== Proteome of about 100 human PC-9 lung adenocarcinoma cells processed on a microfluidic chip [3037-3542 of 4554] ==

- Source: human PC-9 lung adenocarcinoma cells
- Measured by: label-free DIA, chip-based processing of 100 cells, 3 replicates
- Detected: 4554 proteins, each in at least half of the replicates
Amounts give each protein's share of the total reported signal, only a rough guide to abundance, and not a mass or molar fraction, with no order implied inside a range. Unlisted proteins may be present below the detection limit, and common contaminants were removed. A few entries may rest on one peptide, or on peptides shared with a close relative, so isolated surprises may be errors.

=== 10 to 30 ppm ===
- AAK1 [Q2M2I8]
- AARS2 [Q5JTZ9]
- AARSD1 [Q9BTE6]
- AATF [Q9NY61]
- ABCC3 [O15438]
- ABHD12 [Q8N2K0]
- ABLIM3 [O94929]
- ACOT11 [Q8WXI4]
- ACY1 [Q03154]
- ADAM17 [P78536]
- ADD3 [Q9UEY8]
- ADNP [Q9H2P0]
- AFAP1L2 [Q8N4X5]
- AFG2B [Q9BVQ7]
- AGFG1 [P52594]
- AGRN [O00468]
- AKT1S1 [Q96B36]
- ALDH1B1 [P30837]
- ANAPC2 [Q9UJX6]
- ANKFY1 [Q9P2R3]
- APH1A [Q96BI3]
- APIP [Q96GX9]
- APOBEC3B [Q9UH17]
- APOBEC3C [Q9NRW3]
- APOL2 [Q9BQE5]
- APPL1 [Q9UKG1]
- APTX [Q7Z2E3]
- ARFGEF2 [Q9Y6D5]
- ARFIP2 [P53365]
- ARHGEF18 [Q6ZSZ5]
- ARHGEF28 [Q8N1W1]
- ARL6IP5 [O75915]
- ARRDC1 [Q8N5I2]
- ATG7 [O95352]
- ATG9A [Q7Z3C6]
- ATP6V1E1 [P36543]
- ATP6V1H [Q9UI12]
- ATPAF1 [Q5TC12]
- ATR [Q13535]
- ATRX [P46100]
- AUP1 [Q9Y679]
- BABAM1 [Q9NWV8]
- BCAM [P50895]
- BNIP1 [Q12981]
- BOLA1 [Q9Y3E2]
- BUB1B [O60566]
- C1GALT1C1 [Q96EU7]
- CADM4 [Q8NFZ8]
- CAP2 [P40123]
- CAPS [Q13938]
- CARMIL1 [Q5VZK9]
- CARNMT1 [Q8N4J0]
- CASP6 [P55212]
- CCDC90B [Q9GZT6]
- CCN1 [O00622]
- CCNB1 [P14635]
- CCNB2 [O95067]
- CD276 [Q5ZPR3]
- CD81 [P60033]
- CDC42EP4 [Q9H3Q1]
- CDK5RAP1 [Q96SZ6]
- CDK5RAP3 [Q96JB5]
- CDKAL1 [Q5VV42]
- CDS2 [O95674]
- CDYL [Q9Y232]
- CELF1 [Q92879]
- CEP170 [Q5SW79]
- CEP41 [Q9BYV8]
- CERT1 [Q9Y5P4]
- CHD1 [O14646]
- CHORDC1 [Q9UHD1]
- CIAO3 [Q9H6Q4]
- CIT [O14578]
- CKAP2 [Q8WWK9]
- CLASP1 [Q7Z460]
- CLDND1 [Q9NY35]
- CLTA [P09496]
- CMIP [Q8IY22]
- CMSS1 [Q9BQ75]
- CMTR1 [Q8N1G2]
- CNNM3 [Q8NE01]
- CNOT4 [O95628]
- CNOT7 [Q9UIV1]
- COG2 [Q14746]
- COG5 [Q9UP83]
- COIL [P38432]
- COMMD4 [Q9H0A8]
- COMMD9 [Q9P000]
- CRAT [P43155]
- CRNKL1 [Q9BZJ0]
- CSTF1 [Q05048]
- CUL5 [Q93034]
- CYP4F11 [Q9HBI6]
- CYP51A1 [Q16850]
- DAPK3 [O43293]
- DCAKD [Q8WVC6]
- DCK [P27707]
- DCTN4 [Q9UJW0]
- DDAH2 [O95865]
- DDX11L8 [A8MPP1]
- DDX28 [Q9NUL7]
- DDX49 [Q9Y6V7]
- DERPC [P0CG12]
- DHRS7B [Q6IAN0]
- DHX16 [O60231]
- DHX32 [Q7L7V1]
- DIAPH3 [Q9NSV4]
- DIMT1 [Q9UNQ2]
- DMAC2L [Q99766]
- DMAP1 [Q9NPF5]
- DPH2 [Q9BQC3]
- E2F4 [Q16254]
- EED [O75530]
- EHMT2 [Q96KQ7]
- EIF2B3 [Q9NR50]
- EIF3M [Q7L2H7]
- EML2 [O95834]
- EPN1 [Q9Y6I3]
- ERC1 [Q8IUD2]
- ERCC2 [P18074]
- ERCC3 [P19447]
- ETFDH [Q16134]
- EXOC3 [O60645]
- EXOC6B [Q9Y2D4]
- EXOC7 [Q9UPT5]
- EXOSC3 [Q9NQT5]
- F3 [P13726]
- FADS2 [O95864]
- FBLIM1 [Q8WUP2]
- FECH [P22830]
- FHL3 [Q13643]
- FHOD1 [Q9Y613]
- FKBP15 [Q5T1M5]
- FLYWCH2 [Q96CP2]
- FMC1 [Q96HJ9]
- FNDC3B [Q53EP0]
- FOSL2 [P15408]
- FTH1 [P02794]
- FUCA2 [Q9BTY2]
- FUNDC2 [Q9BWH2]
- FXN [Q16595]
- FYTTD1 [Q96QD9]
- G3BP2 [Q9UN86]
- GALNT1 [Q10472]
- GALNT6 [Q8NCL4]
- GBA1 [P04062]
- GBF1 [Q92538]
- GFER [P55789]
- GFM2 [Q969S9]
- GHDC [Q8N2G8]
- GNL1 [P36915]
- GNL2 [Q13823]
- GNL3L [Q9NVN8]
- GNPNAT1 [Q96EK6]
- GOLGA4 [Q13439]
- GOLIM4 [O00461]
- GOLM2 [Q6P4E1]
- GOLPH3L [Q9H4A5]
- GOPC [Q9HD26]
- GPALPP1 [Q8IXQ4]
- GPS2 [Q13227]
- GRHL2 [Q6ISB3]
- GRWD1 [Q9BQ67]
- GSDME [O60443]
- GTF3C3 [Q9Y5Q9]
- GTF3C5 [Q9Y5Q8]
- HDAC7 [Q8WUI4]
- HLA-A [P04439]
- HMG20A [Q9NP66]
- HMMR [O75330]
- HNRNPH2 [P55795]
- HSDL1 [Q3SXM5]
- IFI16 [Q16666]
- IFT25 [Q9Y547]
- IFT27 [Q9BW83]
- IKBIP [Q70UQ0]
- ILVBL [A1L0T0]
- INIP [Q9NRY2]
- INTS10 [Q9NVR2]
- ISCU [Q9H1K1]
- ITCH [Q96J02]
- ITGB5 [P18084]
- ITGB6 [P18564]
- JUNB [P17275]
- KIAA1217 [Q5T5P2]
- KIF13B [Q9NQT8]
- KLC4 [Q9NSK0]
- KLF16 [Q9BXK1]
- KLHL42 [Q9P2K6]
- KNOP1 [Q1ED39]
- KRR1 [Q13601]
- L1RE1 [Q9UN81]
- LAMC1 [P11047]
- LARS2 [Q15031]
- LCMT1 [Q9UIC8]
- LLGL1 [Q15334]
- LLGL2 [Q6P1M3]
- LMAN2L [Q9H0V9]
- LPCAT4 [Q643R3]
- LRRC8A [Q8IWT6]
- LRRC8E [Q6NSJ5]
- LSM14B [Q9BX40]
- LSM8 [O95777]
- LTV1 [Q96GA3]
- LYRM4 [Q9HD34]
- MAIP1 [Q8WWC4]
- MAK16 [Q9BXY0]
- MALT1 [Q9UDY8]
- MAN2A1 [Q16706]
- MAP2 [P11137]
- MAP4K5 [Q9Y4K4]
- MAP7 [Q14244]
- MAP7D3 [Q8IWC1]
- MAPK8 [P45983]
- MBD3 [O95983]
- MCMBP [Q9BTE3]
- MDN1 [Q9NU22]
- MED16 [Q9Y2X0]
- METTL14 [Q9HCE5]
- METTL9 [Q9H1A3]
- MFF [Q9GZY8]
- MFN1 [Q8IWA4]
- MFSD1 [Q9H3U5]
- MINK1 [Q8N4C8]
- MINPP1 [Q9UNW1]
- MKRN2 [Q9H000]
- MLPH [Q9BV36]
- MMP14 [P50281]
- MMUT [P22033]
- MNAT1 [P51948]
- MRPL16 [Q9NX20]
- MRPL48 [Q96GC5]
- MRPL55 [Q7Z7F7]
- MRPS10 [P82664]
- MRPS14 [O60783]
- MRPS18A [Q9NVS2]
- MRPS25 [P82663]
- MRPS26 [Q9BYN8]
- MRPS5 [P82675]
- MSRA [Q9UJ68]
- MTCH1 [Q9NZJ7]
- MTHFS [P49914]
- MTMR1 [Q13613]
- MTOR [P42345]
- MTRR [Q9UBK8]
- MVK [Q03426]
- MYH16 [Q9H6N6]
- MZT2A [Q6P582]
- NADSYN1 [Q6IA69]
- NAE1 [Q13564]
- NAXE [Q8NCW5]
- NBEAL2 [Q6ZNJ1]
- NCAPG2 [Q86XI2]
- NCAPH2 [Q6IBW4]
- NCBP3 [Q53F19]
- NCDN [Q9UBB6]
- NCKIPSD [Q9NZQ3]
- NCOA5 [Q9HCD5]
- NDC80 [O14777]
- NDE1 [Q9NXR1]
- NDRG1 [Q92597]
- NDUFA6 [P56556]
- NDUFAF1 [Q9Y375]
- NELFCD [Q8IXH7]
- NELFE [P18615]
- NEMP1 [O14524]
- NFIC [P08651]
- NFKB1 [P19838]
- NFS1 [Q9Y697]
- NIF3L1 [Q9GZT8]
- NIT1 [Q86X76]
- NLE1 [Q9NVX2]
- NMD3 [Q96D46]
- NME2P1 [O60361]
- NMES1 [Q9C002]
- NMI [Q13287]
- NOB1 [Q9ULX3]
- NOC3L [Q8WTT2]
- NOL12 [Q9UGY1]
- NOL3 [O60936]
- NOL6 [Q9H6R4]
- NOL8 [Q76FK4]
- NOL9 [Q5SY16]
- NOTCH1/NOTCH2/NOTCH3 [P46531]
- NPEPL1 [Q8NDH3]
- NR3C1 [P04150]
- NRGN [Q92686]
- NT5C2 [P49902]
- NT5C3A [Q9H0P0]
- NT5DC2 [Q9H857]
- NUCKS1 [Q9H1E3]
- NUMB [P49757]
- NUSAP1 [Q9BXS6]
- ODR4 [Q5SWX8]
- OGA [O60502]
- ORC3 [Q9UBD5]
- ORMDL2/ORMDL3/ORMDL1 [Q53FV1]
- OSGEP [Q9NPF4]
- OXA1L [Q15070]
- OXCT1 [P55809]
- P3H1 [Q32P28]
- PAK1IP1 [Q9NWT1]
- PAK4 [O96013]
- PAPOLA [P51003]
- PARD3 [Q8TEW0]
- PBRM1 [Q86U86]
- PBXIP1 [Q96AQ6]
- PCYOX1 [Q9UHG3]
- PDCL [Q13371]
- PDE6D [O43924]
- PDK3 [Q15120]
- PDLIM2 [Q96JY6]
- PDP1 [Q9P0J1]
- PDS5B [Q9NTI5]
- PELO [Q9BRX2]
- PEX19 [P40855]
- PHF23 [Q9BUL5]
- PHKG2 [P15735]
- PIAS1/PIAS2 [O75925]
- PIEZO1 [Q92508]
- PIK3C2A [O00443]
- PIK3R4 [Q99570]
- PIN4 [Q9Y237]
- PLEKHA2 [Q9HB19]
- PLEKHG3 [A1L390]
- PMM1 [Q92871]
- PNO1 [Q9NRX1]
- PNPLA6 [Q8IY17]
- POLD4 [Q9HCU8]
- POLR1A [O95602]
- POLR2C [P19387]
- POLR2M [Q6EEV4]
- POLR3A [O14802]
- POLR3C [Q9BUI4]
- POM121C/POM121 [A8CG34]
- POU2F2/POU2F1/POU2F3 [P09086]
- PPIG [Q13427]
- PPP1R10 [Q96QC0]
- PPP3CB [P16298]
- PPP3R1 [P63098]
- PPP4R3B [Q5MIZ7]
- PPP6R1 [Q9UPN7]
- PRRC1 [Q96M27]
- PSMG3 [Q9BT73]
- PTGR3 [Q8N4Q0]
- PTPN2 [P17706]
- PTPRF [P10586]
- PXDN [Q92626]
- PXMP2 [Q9NR77]
- QRICH1 [Q2TAL8]
- RAB27A [P51159]
- RAB5B [P61020]
- RABGEF1 [Q9UJ41]
- RACGAP1 [Q9H0H5]
- RAP1GAP2 [Q684P5]
- RARS2 [Q5T160]
- RBBP5 [Q15291]
- RBM15 [Q96T37]
- RBM27 [Q9P2N5]
- RBM7 [Q9Y580]
- RDH14 [Q9HBH5]
- REEP3 [Q6NUK4]
- REEP4 [Q9H6H4]
- RHOC [P08134]
- RICTOR [Q6R327]
- RMDN1 [Q96DB5]
- RNASEH2A [O75792]
- RNF2 [Q99496]
- RNF213 [Q63HN8]
- RNF25 [Q96BH1]
- RPF2 [Q9H7B2]
- RPP38 [P78345]
- RPS6KA4 [O75676]
- RRP36 [Q96EU6]
- RRP7A [Q9Y3A4]
- RSF1 [Q96T23]
- SAMD4B [Q5PRF9]
- SCAF1 [Q9H7N4]
- SCAMP1 [O15126]
- SCEL [O95171]
- SEC23IP [Q9Y6Y8]
- SEC24A [O95486]
- SELENOK [Q9Y6D0]
- SEPHS1 [P49903]
- SESTD1 [Q86VW0]
- SF3B5 [Q9BWJ5]
- SFT2D3 [Q587I9]
- SGPP1 [Q9BX95]
- SH2D4A [Q9H788]
- SHTN1 [A0MZ66]
- SIRT5 [Q9NXA8]
- SLAIN2 [Q9P270]
- SLC12A2 [P55011]
- SLC25A1 [P53007]
- SLC25A22 [Q9H936]
- SLC25A32 [Q9H2D1]
- SLC4A1AP [Q9BWU0]
- SLTM [Q9NWH9]
- SLX9 [Q9NSI2]
- SMYD2 [Q9NRG4]
- SNAPIN [O95295]
- SNF8 [Q96H20]
- SNX30 [Q5VWJ9]
- SNX4 [O95219]
- SOWAHC [Q53LP3]
- SPAG7 [O75391]
- SPC24 [Q8NBT2]
- SPCS1 [Q9Y6A9]
- SPECC1 [Q5M775]
- SPOUT1 [Q5T280]
- SRA1 [Q9HD15]
- SRCAP [Q6ZRS2]
- SRGAP2 [O75044]
- SSX2 [Q16385]
- STAMBP [O95630]
- STAT6 [P42226]
- STEAP3 [Q658P3]
- STK38 [Q15208]
- STK4 [Q13043]
- STRA6 [Q9BX79]
- STRIP1 [Q5VSL9]
- STRN3 [Q13033]
- STRN4 [Q9NRL3]
- STX10 [O60499]
- STX5 [Q13190]
- STXBP2 [Q15833]
- SUDS3 [Q9H7L9]
- SUGP1 [Q8IWZ8]
- SUMF1 [Q8NBK3]
- SURF1 [Q15526]
- SYMPK [Q92797]
- TAOK3 [Q9H2K8]
- TAP2 [Q03519]
- TARS2 [Q9BW92]
- TATDN1 [Q6P1N9]
- TAX1BP3 [O14907]
- TBC1D2 [Q9BYX2]
- TBC1D5 [Q92609]
- TBC1D9B [Q66K14]
- TBK1 [Q9UHD2]
- TDP2 [O95551]
- TFDP1 [Q14186]
- TFIP11 [Q9UBB9]
- TGS1 [Q96RS0]
- THG1L [Q9NWX6]
- THOC5 [Q13769]
- THUMPD1 [Q9NXG2]
- THUMPD3 [Q9BV44]
- TIGAR [Q9NQ88]
- TIMM29 [Q9BSF4]
- TIMM9 [Q9Y5J7]
- TIMMDC1 [Q9NPL8]
- TJAP1 [Q5JTD0]
- TMED7 [Q9Y3B3]
- TMEM126A [Q9H061]
- TMEM223 [A0PJW6]
- TMUB1 [Q9BVT8]
- TOM1L1 [O75674]
- TP53RK [Q96S44]
- TPP1 [O14773]
- TRAM1 [Q15629]
- TRIM24 [O15164]
- TRIM26 [Q12899]
- TRIM33 [Q9UPN9]
- TRIM47 [Q96LD4]
- TRMT112 [Q9UI30]
- TRMT6 [Q9UJA5]
- TRUB1 [Q8WWH5]
- TTI1 [O43156]
- TXLNG [Q9NUQ3]
- UACA [Q9BZF9]
- UBE2D3/UBE2D2 [P61077]
- UBE4A [Q14139]
- UBE4B [O95155]
- UBR5 [O95071]
- UNC13D [Q70J99]
- UPF3B [Q9BZI7]
- UQCRQ [O14949]
- URI1 [O94763]
- USP13 [Q92995]
- USP15 [Q9Y4E8]
- USP24 [Q9UPU5]
- USP47 [Q96K76]
- USP9X [Q93008]
- UTP4 [Q969X6]
- UTP6 [Q9NYH9]
- VASP [P50552]
- VAV2 [P52735]
- VKORC1L1 [Q8N0U8]
- VTI1B [Q9UEU0]
- WDR11 [Q9BZH6]
- WTAP [Q15007]
- XAB2 [Q9HCS7]
- XRN1 [Q8IZH2]
- YPEL5 [P62699]
- YTHDC1 [Q96MU7]
- YTHDF2 [Q9Y5A9]
- ZC3H18 [Q86VM9]
- ZC3HAV1L [Q96H79]
- ZC3HC1 [Q86WB0]
- ZDHHC13 [Q8IUH4]
- ZFYVE19 [Q96K21]
- ZNF579 [Q8NAF0]
- ZNRF2 [Q8NHG8]
- ZPR1 [O75312]
- ZW10 [O43264]